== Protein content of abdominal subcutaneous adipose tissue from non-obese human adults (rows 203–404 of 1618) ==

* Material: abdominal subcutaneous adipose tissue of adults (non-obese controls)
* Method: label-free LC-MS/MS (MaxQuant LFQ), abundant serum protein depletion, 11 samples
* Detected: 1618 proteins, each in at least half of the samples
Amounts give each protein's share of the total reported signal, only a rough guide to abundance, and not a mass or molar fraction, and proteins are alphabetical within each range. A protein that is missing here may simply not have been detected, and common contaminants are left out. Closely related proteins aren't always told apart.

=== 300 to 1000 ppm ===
Putative protein-lysine deacylase ABHD14B (ABHD14B) [Q96IU4]; Acyl-CoA dehydrogenase family member 11 (ACAD11) [Q709F0]; Medium-chain specific acyl-CoA dehydrogenase, mitochondrial (ACADM) [P11310]; Adenylate kinase 2, mitochondrial (AK2) [P54819]; A-kinase anchor protein 12 (AKAP12) [Q02952]; Aldo-keto reductase family 1 member A1 (AKR1A1) [P14550]; Aldo-keto reductase family 1 member B1 (AKR1B1) [P15121]; Albumin (ALB) [P02768]; Cytosolic 10-formyltetrahydrofolate dehydrogenase (ALDH1L1) [O75891]; Methylmalonate-semialdehyde/malonate-semialdehyde dehydrogenase [acylating], mitochondrial (ALDH6A1) [Q02252]; Annexin A4 (ANXA4) [P09525]; Adipocyte plasma membrane-associated protein (APMAP) [Q9HDC9]; Apolipoprotein E (APOE) [P02649]; Aspartyl/asparaginyl beta-hydroxylase (ASPH) [Q12797].
Bifunctional purine biosynthesis protein ATIC (ATIC) [P31939]; Bisphosphoglycerate mutase (BPGM) [P07738]; Complement component C9 (C9) [P02748]; Caldesmon (CALD1) [Q05682]; Calnexin (CANX) [P27824]; Calpain-2 catalytic subunit (CAPN2) [P17655]; Calpastatin (CAST) [P20810]; Caveolae-associated protein 2 (CAVIN2) [O95810]; Caveolae-associated protein 3 (CAVIN3) [Q969G5]; T-complex protein 1 subunit beta (CCT2) [P78371]; Tetranectin (CLEC3B) [P05452]; Chloride intracellular channel protein 1 (CLIC1) [O00299]; Clathrin heavy chain 1 (CLTC) [Q00610]; Collagen alpha-1(VI) chain (COL6A1) [P12109].
Cysteine and glycine-rich protein 1 (CSRP1) [P21291]; NADH-cytochrome b5 reductase 3 (CYB5R3) [P00387]; D-dopachrome decarboxylase (DDT/DDTL) [P30046]; Dihydrolipoyl dehydrogenase, mitochondrial (DLD) [P09622]; Elongation factor 2 (EEF2) [P13639]; EGF-containing fibulin-like extracellular matrix protein 1 (EFEMP1) [Q12805]; Extended synaptotagmin-1 (ESYT1) [Q9BSJ8]; Coagulation factor XIII A chain (F13A1) [P00488]; Fibrillin-1 (FBN1) [P35555]; Fermitin family homolog 2 (FERMT2) [Q96AC1]; Peptidyl-prolyl cis-trans isomerase FKBP1A (FKBP1A) [P62942]; Fascin (FSCN1) [Q16658]; Glutamine amidotransferase-like class 1 domain-containing protein 3, mitochondrial (GATD3) [P0DPI2]; 1,4-alpha-glucan-branching enzyme (GBE1) [Q04446].
Lactoylglutathione lyase (GLO1) [Q04760]; Glutathione peroxidase 1 (GPX1) [P07203]; Glutathione peroxidase 3 (GPX3) [P22352]; Glutathione S-transferase omega-1 (GSTO1) [P78417]; Histone H1.4 (H1-4) [P10412]; Histone H2A type 2-C (H2AC20/H2AC18/H2AC14/…) [Q16777]; High mobility group protein B1 (HMGB1/HMGB1P1) [P09429]; Heterogeneous nuclear ribonucleoprotein K (HNRNPK) [P61978]; 3-hydroxyacyl-CoA dehydrogenase type-2 (HSD17B10) [Q99714]; Stress-70 protein, mitochondrial (HSPA9) [P38646]; Integrin alpha-7 (ITGA7) [Q13683]; Inter-alpha-trypsin inhibitor heavy chain H1 (ITIH1) [P19827]; Importin subunit beta-1 (KPNB1) [Q14974]; Laminin subunit beta-1 (LAMB1) [P07942].
Cytosol aminopeptidase (LAP3) [P28838]; LIM and SH3 domain protein 1 (LASP1) [Q14847]; Plastin-2 (LCP1) [P13796]; Amine oxidase [flavin-containing] A (MAOA) [P21397]; Myosin-9 (MYH9) [P35579]; Myosin regulatory light chain 12A (MYL12A/MYL12B) [P19105]; Nucleolin (NCL) [P19338]; Nidogen-2 (NID2) [Q14112]; Mimecan (OGN) [P20774]; Plectin (PLEC) [Q15149]; Purine nucleoside phosphorylase (PNP) [P00491]; Periostin (POSTN) [Q15063]; Inorganic pyrophosphatase (PPA1) [Q15181]; Serine/threonine-protein phosphatase 2A 65 kDa regulatory subunit A alpha isoform (PPP2R1A) [P30153].
Peroxiredoxin-5, mitochondrial (PRDX5) [P30044]; cAMP-dependent protein kinase type II-alpha regulatory subunit (PRKAR2A) [P13861]; cAMP-dependent protein kinase type II-beta regulatory subunit (PRKAR2B) [P31323]; Glucosidase 2 subunit beta (PRKCSH) [P14314]; Proteasome subunit alpha type-1 (PSMA1) [P25786]; Proteasome subunit alpha type-6 (PSMA6) [P60900]; Proteasome subunit alpha type-7 (PSMA7) [O14818]; Dihydropteridine reductase (QDPR) [P09417]; Retinol-binding protein 4 (RBP4) [P02753]; Small ribosomal subunit protein uS2 (RPSA) [P08865]; Protein S100-B (S100B) [P04271]; Ribosome maturation protein SBDS (SBDS) [Q9Y3A5]; Secernin-2 (SCRN2) [Q96FV2]; Succinate dehydrogenase [ubiquinone] flavoprotein subunit, mitochondrial (SDHA) [P31040].
Plasma protease C1 inhibitor (SERPING1) [P05155]; SH3 domain-binding glutamic acid-rich-like protein 3 (SH3BGRL3) [Q9H299]; Gamma-synuclein (SNCG) [O76070]; Sorbin and SH3 domain-containing protein 1 (SORBS1) [Q9BX66]; Hsc70-interacting protein (ST13/ST13P5) [P50502]; Talin-2 (TLN2) [Q9Y4G6]; Tensin-1 (TNS1) [Q9HBL0]; Tropomyosin alpha-3 chain (TPM3) [P06753]; Tryptase alpha/beta-1 (TPSAB1/TPSB2) [Q15661]; Tubulin beta chain (TUBB) [P07437]; Ubiquitin carboxyl-terminal hydrolase isozyme L1 (UCHL1) [P09936]; Synaptic vesicle membrane protein VAT-1 homolog (VAT1) [Q99536]; WD repeat-containing protein 1 (WDR1) [O75083]; 14-3-3 protein theta (YWHAQ) [P27348].

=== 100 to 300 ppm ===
Adenosylhomocysteinase (AHCY) [P23526]; Adenylate kinase isoenzyme 1 (AK1) [P00568]; Aldo-keto reductase family 1 member D1 (AKR1D1) [P51857]; Aflatoxin B1 aldehyde reductase member 2 (AKR7A2) [O43488]; Delta-1-pyrroline-5-carboxylate dehydrogenase, mitochondrial (ALDH4A1) [P30038]; Alpha-aminoadipic semialdehyde dehydrogenase (ALDH7A1) [P49419]; Annexin A7 (ANXA7) [P20073]; Apolipoprotein A-I (APOA1) [P02647]; Apolipoprotein B-100 (APOB) [P04114]; Apolipoprotein C-III (APOC3) [P02656]; Rho GDP-dissociation inhibitor 2 (ARHGDIB) [P52566]; Acid ceramidase (ASAH1) [Q13510].
ATP synthase peripheral stalk subunit d, mitochondrial (ATP5PD) [O75947]; Zinc-alpha-2-glycoprotein (AZGP1) [P25311]; Basigin (BSG) [P35613]; Calumenin (CALU) [O43852]; Macrophage-capping protein (CAPG) [P40121]; Calpain small subunit 1 (CAPNS1) [P04632]; F-actin-capping protein subunit alpha-1 (CAPZA1) [P52907]; F-actin-capping protein subunit beta (CAPZB) [P47756]; Carbonyl reductase [NADPH] 1 (CBR1) [P16152]; Copper chaperone for superoxide dismutase (CCS) [O14618]; T-complex protein 1 subunit theta (CCT8) [P50990]; Chloride intracellular channel protein 4 (CLIC4) [Q9Y696].
Clusterin (CLU) [P10909]; Collagen alpha-1(XV) chain (COL15A1) [P39059]; Cytochrome c oxidase subunit 6B1 (COX6B1) [P14854]; Cathepsin B (CTSB) [P07858]; Destrin (DSTN) [P60981]; Elongation factor 1-gamma (EEF1G) [P26641]; Band 4.1-like protein 2 (EPB41L2) [O43491]; Electron transfer flavoprotein subunit alpha, mitochondrial (ETFA) [P13804]; Electron transfer flavoprotein subunit beta (ETFB) [P38117]; Fibulin-2 (FBLN2) [P98095]; Fibromodulin (FMOD) [Q06828]; Ferritin heavy chain (FTH1) [P02794].
Ferritin light chain (FTL) [P02792]; Phospholipid hydroperoxide glutathione peroxidase GPX4 (GPX4) [P36969]; Glyoxylate reductase/hydroxypyruvate reductase (GRHPR) [Q9UBQ7]; Glutathione S-transferase Mu 3 (GSTM3) [P21266]; Histone H4 (H4C1) [P62805]; Trifunctional enzyme subunit beta, mitochondrial (HADHB) [P55084]; Heme-binding protein 2 (HEBP2) [Q9Y5Z4]; 3-hydroxyisobutyrate dehydrogenase, mitochondrial (HIBADH) [P31937]; Adenosine 5'-monophosphoramidase HINT1 (HINT1) [P49773]; Heterogeneous nuclear ribonucleoprotein A1 (HNRNPA1/HNRNPA1L2) [P09651]; Heterogeneous nuclear ribonucleoprotein D0 (HNRNPD) [Q14103]; Histidine-rich glycoprotein (HRG) [P04196].
Ras GTPase-activating-like protein IQGAP1 (IQGAP1) [P46940]; BTB/POZ domain-containing protein KCTD12 (KCTD12) [Q96CX2]; Galectin-3 (LGALS3) [P17931]; Leucyl-cystinyl aminopeptidase (LNPEP) [Q9UIQ6]; Lipoma-preferred partner (LPP) [Q93052]; Leukotriene A-4 hydrolase (LTA4H) [P09960]; Amine oxidase [flavin-containing] B (MAOB) [P27338]; Microfibril-associated glycoprotein 4 (MFAP4) [P55083]; Myotrophin (MTPN) [P58546]; Protein NDRG2 (NDRG2) [Q9UN36]; Omega-amidase NIT2 (NIT2) [Q9NQR4]; Puromycin-sensitive aminopeptidase (NPEPPS) [P55786].
Nucleophosmin (NPM1) [P06748]; Nuclear transport factor 2 (NUTF2) [P61970]; 2-oxoglutarate dehydrogenase complex component E1 (OGDH) [Q02218]; Paralemmin-1 (PALM) [O75781]; Pyruvate carboxylase, mitochondrial (PC) [P11498]; Poly(rC)-binding protein 1 (PCBP1) [Q15365]; Protein-L-isoaspartate(D-aspartate) O-methyltransferase (PCMT1) [P22061]; Protein disulfide-isomerase A4 (PDIA4) [P13667]; Protein disulfide-isomerase A6 (PDIA6) [Q15084]; Astrocytic phosphoprotein PEA-15 (PEA15) [Q15121]; Membrane-associated progesterone receptor component 1 (PGRMC1) [O00264]; D-3-phosphoglycerate dehydrogenase (PHGDH) [O43175].
Peptidyl-prolyl cis-trans isomerase B (PPIB) [P23284]; Protein phosphatase 1 regulatory subunit 1B (PPP1R1B) [Q9UD71]; Proteasome subunit alpha type-2 (PSMA2) [P25787]; Proteasome subunit alpha type-3 (PSMA3) [P25788]; Proteasome subunit alpha type-4 (PSMA4) [P25789]; Proteasome subunit alpha type-5 (PSMA5) [P28066]; Proteasome subunit beta type-4 (PSMB4) [P28070]; Proteasome subunit beta type-6 (PSMB6) [P28072]; Proteasome activator complex subunit 1 (PSME1) [Q06323]; Prostaglandin reductase 1 (PTGR1) [Q14914]; Ras-related protein Rab-11B (RAB11B/RAB11A) [Q15907]; Ras-related protein Rab-1A (RAB1A) [P62820].
UV excision repair protein RAD23 homolog B (RAD23B) [P54727]; Ras-related protein Rap-1b (RAP1B/RAP1BL) [P61224]; Transforming protein RhoA (RHOA) [P61586]; Large ribosomal subunit protein P2 (RPLP2) [P05387]; Protein S100-A1 (S100A1) [P23297]; Protein S100-A13 (S100A13) [Q99584]; Alpha-1-antichymotrypsin (SERPINA3) [P01011]; Serpin B6 (SERPINB6) [P35237]; Serpin H1 (SERPINH1) [P50454]; Serine hydroxymethyltransferase, cytosolic (SHMT1) [P34896]; ADP/ATP translocase 3 (SLC25A6) [P12236]; Superoxide dismutase [Mn], mitochondrial (SOD2) [P04179].
Stress-induced-phosphoprotein 1 (STIP1) [P31948]; Tumor protein D54 (TPD52L2) [O43399]; Translationally-controlled tumor protein (TPT1) [P13693]; Titin (TTN) [Q8WZ42]; Transthyretin (TTR) [P02766]; Tubulin beta-2A chain (TUBB2A) [Q13885]; Thioredoxin domain-containing protein 5 (TXNDC5) [Q8NBS9]; Versican core protein (VCAN) [P13611].